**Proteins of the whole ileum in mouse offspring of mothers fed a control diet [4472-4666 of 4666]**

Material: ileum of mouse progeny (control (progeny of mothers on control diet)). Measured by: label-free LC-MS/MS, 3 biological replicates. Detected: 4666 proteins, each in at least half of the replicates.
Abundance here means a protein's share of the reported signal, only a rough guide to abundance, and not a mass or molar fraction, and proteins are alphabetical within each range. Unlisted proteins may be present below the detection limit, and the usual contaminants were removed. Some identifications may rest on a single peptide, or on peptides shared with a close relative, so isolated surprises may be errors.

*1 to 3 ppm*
- Abcc4 – ATP-binding cassette sub-family C member 4 [E9Q236]
- Alg11 – GDP-Man:Man(3)GlcNAc(2)-PP-Dol alpha-1,2-mannosyltransferase [Q3TZM9]
- Ankh – Mineralization regulator ANKH [Q9JHZ2]
- Ano9 – Anoctamin-9 [P86044]
- App – Amyloid-beta precursor protein [P12023]
- Arhgef12 – Rho guanine nucleotide exchange factor 12 [Q8R4H2]
- Arhgef40 – Rho guanine nucleotide exchange factor 40 [Q3UPH7]
- Atcay – Caytaxin [Q8BHE3]
- Atg12 – Ubiquitin-like protein ATG12 [Q9CQY1]
- Atp6v1f – V-type proton ATPase subunit F [Q9D1K2]
- Baat – Bile acid-CoA:amino acid N-acyltransferase [Q91X34]
- Bhmt – Betaine--homocysteine S-methyltransferase 1 [O35490]
- C1qa – Complement C1q subcomponent subunit A [P98086]
- C1qb – Complement C1q subcomponent subunit B [P14106]
- Cacnb2 – Voltage-dependent L-type calcium channel subunit beta-2 [Q8CC27]
- Capn13 – Calpain-13 [Q3UW68]
- Ccdc91 – Coiled-coil domain-containing protein 91 [Q9D8L5]
- Cftr – Cystic fibrosis transmembrane conductance regulator [P26361]
- Chm – Rab proteins geranylgeranyltransferase component A 1 [Q9QXG2]
- Chmp2b – Charged multivesicular body protein 2b [Q8BJF9]
- Clmn – Calmin [Q8C5W0]
- Cnot11 – CCR4-NOT transcription complex subunit 11 [Q9CWN7]
- Cnot4 – CCR4-NOT transcription complex subunit 4 [Q8BT14]
- Coq10b – Coenzyme Q-binding protein COQ10 homolog B, mitochondrial [Q3THF9]
- Cx3cl1 – Fractalkine [O35188]
- Cyb5r1 – NADH-cytochrome b5 reductase 1 [Q9DB73]
- Dcaf1 – DDB1- and CUL4-associated factor 1 [Q80TR8]
- Dennd10 – DENN domain-containing protein 10 [Q9D8N2]
- Dip2b – Disco-interacting protein 2 homolog B [Q3UH60]
- Dph1 – 2-(3-amino-3-carboxypropyl)histidine synthase subunit 1 [Q5NCQ5]
- Fam83e – Protein FAM83E [Q80XS7]
- Fer – Tyrosine-protein kinase Fer [P70451]
- Gan – Gigaxonin [Q8CA72]
- Gcnt4 – Beta-1,3-galactosyl-O-glycosyl-glycoprotein beta-1,6-N-acetylglucosaminyltransferase 4 [E9Q649]
- Get4 – Golgi to ER traffic protein 4 homolog [Q9D1H7]
- Ggcx – Vitamin K-dependent gamma-carboxylase [Q9QYC7]
- Hax1 – HCLS1-associated protein X-1 [O35387]
- Hnmt – Histamine N-methyltransferase [Q91VF2]
- Ing1 – Inhibitor of growth protein 1 [Q9QXV3]
- Ints6 – Integrator complex subunit 6 [Q6PCM2]
- Isg15 – Ubiquitin-like protein ISG15 [Q64339]
- Kcna10 – Potassium voltage-gated channel subfamily A member 10 [B2RQA1]
- Lpin3 – Phosphatidate phosphatase LPIN3 [Q99PI4]
- Lrrc20 – Leucine-rich repeat-containing protein 20 [Q8CI70]
- Lsm1 – U6 snRNA-associated Sm-like protein LSm1 [Q8VC85]
- Luc7l – Putative RNA-binding protein Luc7-like 1 [Q9CYI4]
- Map3k5 – Mitogen-activated protein kinase kinase kinase 5 [O35099]
- Me3 – NADP-dependent malic enzyme, mitochondrial [Q8BMF3]
- Mindy3 – Ubiquitin carboxyl-terminal hydrolase MINDY-3 [Q9CV28]
- Mrps25 – Small ribosomal subunit protein mS25 [Q9D125]
- Nbn – Nibrin [Q9R207]
- Nemp1 – Nuclear envelope integral membrane protein 1 [Q6ZQE4]
- Nexn – Nexilin [Q7TPW1]
- Nr2f6 – Nuclear receptor subfamily 2 group F member 6 [P43136]
- Nradd – Death domain-containing membrane protein NRADD [Q8CJ26]
- Nrp2 – Neuropilin-2 [O35375]
- Nudt22 – Uridine diphosphate glucose pyrophosphatase NUDT22 [Q9DD16]
- Osbpl3 – Oxysterol-binding protein-related protein 3 [Q9DBS9]
- Osbpl5 – Oxysterol-binding protein-related protein 5 [Q9ER64]
- P01801 – Ig heavy chain V-III region J606
- P10404 – MLV-related proviral Env polyprotein
- Pi4k2b – Phosphatidylinositol 4-kinase type 2-beta [Q8CBQ5]
- Plcl2 – Inactive phospholipase C-like protein 2 [Q8K394]
- Pola2 – DNA polymerase alpha subunit B [P33611]
- Popdc2 – Popeye domain-containing protein 2 [Q9ES82]
- Ppp3r1 – Calcineurin subunit B type 1 [Q63810]
- Ptpn9 – Tyrosine-protein phosphatase non-receptor type 9 [O35239]
- Ptprd – Receptor-type tyrosine-protein phosphatase delta [Q64487]
- Pxmp4 – Peroxisomal membrane protein 4 [Q9JJW0]
- Rab13 – Ras-related protein Rab-13 [Q9DD03]
- Rbp4 – Retinol-binding protein 4 [Q00724]
- Rdh12 – Retinol dehydrogenase 12 [Q8BYK4]
- Ror2 – Tyrosine-protein kinase transmembrane receptor ROR2 [Q9Z138]
- Rrp12 – RRP12-like protein [Q6P5B0]
- Rtn1 – Reticulon-1 [Q8K0T0]
- Rtn2 – Reticulon-2 [O70622]
- Sbf1 – Myotubularin-related protein 5 [Q6ZPE2]
- Sdcbp2 – Syntenin-2 [Q99JZ0]
- Selenof – Selenoprotein F [Q9ERR7]
- Selenos – Selenoprotein S [Q9BCZ4]
- Serpina3m – Serine protease inhibitor A3M [Q03734]
- Sgf29 – SAGA-associated factor 29 [Q9DA08]
- Shtn1 – Shootin-1 [Q8K2Q9]
- Slc13a1 – Solute carrier family 13 member 1 [Q9JHI4]
- Snap25 – Synaptosomal-associated protein 25 [P60879]
- Snap47 – Synaptosomal-associated protein 47 [Q8R570]
- Spart – Spartin [Q8R1X6]
- Spg21 – Maspardin [Q9CQC8]
- Sra1 – Steroid receptor RNA activator 1 [Q80VJ2]
- Tbc1d10c – Carabin [Q8C9V1]
- Tbc1d22a – TBC1 domain family member 22A [Q8R5A6]
- Tbl3 – Transducin beta-like protein 3 [Q8C4J7]
- Tmc5 – Transmembrane channel-like protein 5 [Q32NZ6]
- Tmcc3 – Transmembrane and coiled-coil domain protein 3 [Q8R310]
- Tmem245 – Transmembrane protein 245 [B1AZA5]
- Tmem41b – Transmembrane protein 41B [Q8K1A5]
- Trim32 – E3 ubiquitin-protein ligase TRIM32 [Q8CH72]
- Trio – Triple functional domain protein [Q0KL02]
- Tspo – Translocator protein [P50637]
- Tubgcp3 – Gamma-tubulin complex component 3 [P58854]
- Tyms – Thymidylate synthase [P07607]
- Usp33 – Ubiquitin carboxyl-terminal hydrolase 33 [Q8R5K2]
- Utp4 – U3 small nucleolar RNA-associated protein 4 homolog [Q8R2N2]
- Vat1l – Synaptic vesicle membrane protein VAT-1 homolog-like [Q80TB8]
- Vdr – Vitamin D3 receptor [P48281]
- Virma – Protein virilizer homolog [A2AIV2]
- Vps41 – Vacuolar protein sorting-associated protein 41 homolog [Q5KU39]
- Wdr47 – WD repeat-containing protein 47 [Q8CGF6]

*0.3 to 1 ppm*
- Abhd10 – Palmitoyl-protein thioesterase ABHD10, mitochondrial [Q6PE15]
- Acaa1b – 3-ketoacyl-CoA thiolase B, peroxisomal [Q8VCH0]
- Adi1 – Acireductone dioxygenase [Q99JT9]
- Alg6 – Dolichyl pyrophosphate Man9GlcNAc2 alpha-1,3-glucosyltransferase [Q3TAE8]
- Ap5m1 – AP-5 complex subunit mu-1 [Q8BJ63]
- Atp11b – Phospholipid-transporting ATPase IF [Q6DFW5]
- Bub1b – Mitotic checkpoint serine/threonine-protein kinase BUB1 beta [Q9Z1S0]
- Calcrl – Calcitonin gene-related peptide type 1 receptor [Q9R1W5]
- Cand2 – Cullin-associated NEDD8-dissociated protein 2 [Q6ZQ73]
- Card9 – Caspase recruitment domain-containing protein 9 [A2AIV8]
- Cblif – Cobalamin binding intrinsic factor [P52787]
- Cfd – Complement factor D [P03953]
- Ciao2b – Cytosolic iron-sulfur assembly component 2B [Q9D187]
- Cnpy4 – Protein canopy homolog 4 [Q8BQ47]
- Ctcf – Transcriptional repressor CTCF [Q61164]
- Ctu2 – Cytoplasmic tRNA 2-thiolation protein 2 [Q3U308]
- Cux1 – Homeobox protein cut-like 1 [P53564]
- Cyp2c29 – Cytochrome P450 2C29 [Q64458]
- Cyp2f2 – Cytochrome P450 2F2 [P33267]
- F3 – Tissue factor [P20352]
- Fam83b – Protein FAM83B [Q0VBM2]
- Fgl2 – Fibroleukin [P12804]
- Gabarapl2 – Gamma-aminobutyric acid receptor-associated protein-like 2 [P60521]
- Hgsnat – Heparan-alpha-glucosaminide N-acetyltransferase [Q3UDW8]
- Hltf – Helicase-like transcription factor [Q6PCN7]
- Hmcn2 – Hemicentin-2 [A2AJ76]
- Hmgn5 – High mobility group nucleosome-binding domain-containing protein 5 [Q9JL35]
- Ighv3-6 – Ig heavy chain V region 3-6 [P18531]
- Il1rn – Interleukin-1 receptor antagonist protein [P25085]
- Ipo13 – Importin-13 [Q8K0C1]
- Ipo8 – Importin-8 [Q7TMY7]
- Jtb – Protein JTB [O88824]
- Kif1c – Kinesin-like protein KIF1C [O35071]
- Manba – Beta-mannosidase [Q8K2I4]
- Map2k6 – Dual specificity mitogen-activated protein kinase kinase 6 [P70236]
- Marcks – Myristoylated alanine-rich C-kinase substrate [P26645]
- Mctp2 – Multiple C2 and transmembrane domain-containing protein 2 [Q5RJH2]
- Mfsd6 – Major facilitator superfamily domain-containing protein 6 [Q8CBH5]
- Mgat3 – Beta-1,4-mannosyl-glycoprotein 4-beta-N-acetylglucosaminyltransferase [Q10470]
- Mtrfr – Mitochondrial translation release factor in rescue [Q80VP5]
- Nelfa – Negative elongation factor A [Q8BG30]
- Nherf2 – Na(+)/H(+) exchange regulatory cofactor NHE-RF2 [Q9JHL1]
- Nos1ap – Carboxyl-terminal PDZ ligand of neuronal nitric oxide synthase protein [Q9D3A8]
- Nudt9 – ADP-ribose pyrophosphatase, mitochondrial [Q8BVU5]
- P01741 – Ig heavy chain V region
- P03976 – Ig kappa chain V-II region 17S29.1
- Pan3 – PAN2-PAN3 deadenylation complex subunit Pan3 [Q640Q5]
- Parg – Poly(ADP-ribose) glycohydrolase [O88622]
- Pctp – Phosphatidylcholine transfer protein [P53808]
- Pex11a – Peroxisomal membrane protein 11A [Q9Z211]
- Pgpep1 – Pyroglutamyl-peptidase 1 [Q9ESW8]
- Pla2g12b – Group XIIB secretory phospholipase A2-like protein [Q99P27]
- Plekha7 – Pleckstrin homology domain-containing family A member 7 [Q3UIL6]
- Plscr3 – Phospholipid scramblase 3 [Q9JIZ9]
- Ppp1r1b – Protein phosphatase 1 regulatory subunit 1B [Q60829]
- Ppp4r3b – Serine/threonine-protein phosphatase 4 regulatory subunit 3B [Q922R5]
- Ptdss1 – Phosphatidylserine synthase 1 [Q99LH2]
- Pum3 – Pumilio homolog 3 [Q8BKS9]
- Pus7 – Pseudouridylate synthase 7 homolog [Q91VU7]
- Pwp1 – Periodic tryptophan protein 1 homolog [Q99LL5]
- Pycr1 – Pyrroline-5-carboxylate reductase 1, mitochondrial [Q922W5]
- Rad51ap1 – RAD51-associated protein 1 [Q8C551]
- Rdh13 – Retinol dehydrogenase 13 [Q8CEE7]
- Rhbdl2 – Rhomboid-related protein 2 [A2AGA4]
- Rims1 – Regulating synaptic membrane exocytosis protein 1 [Q99NE5]
- Rit1 – GTP-binding protein Rit1 [P70426]
- Septin10 – Septin-10 [Q8C650]
- Sf3b5 – Splicing factor 3B subunit 5 [Q923D4]
- Sirt5 – NAD-dependent protein deacylase sirtuin-5, mitochondrial [Q8K2C6]
- Slc52a3 – Solute carrier family 52, riboflavin transporter, member 3 [Q9D6X5]
- Specc1l – Cytospin-A [Q2KN98]
- Srr – Serine racemase [Q9QZX7]
- Sumf1 – Formylglycine-generating enzyme [Q8R0F3]
- Tbc1d2b – TBC1 domain family member 2B [Q3U0J8]
- Timm9 – Mitochondrial import inner membrane translocase subunit Tim9 [Q9WV98]
- Tm6sf1 – Transmembrane 6 superfamily member 1 [P58749]
- Tmc4 – Voltage-gated chloride channel TMC4 [Q7TQ65]
- Tmem87b – Transmembrane protein 87B [Q8BKU8]
- Tmem97 – Sigma intracellular receptor 2 [Q8VD00]
- Tns4 – Tensin-4 [Q8BZ33]
- Trim65 – E3 ubiquitin-protein ligase TRIM65 [Q8BFW4]
- Trmt2a – tRNA (uracil-5-)-methyltransferase homolog A [Q8BNV1]
- Tspan18 – Tetraspanin-18 [Q80WR1]
- Ubl4a – Ubiquitin-like protein 4A [P21126]
- Vps39 – Vam6/Vps39-like protein [Q8R5L3]
- Wdr26 – WD repeat-containing protein 26 [Q8C6G8]
- Ythdc2 – 3'-5' RNA helicase YTHDC2 [B2RR83]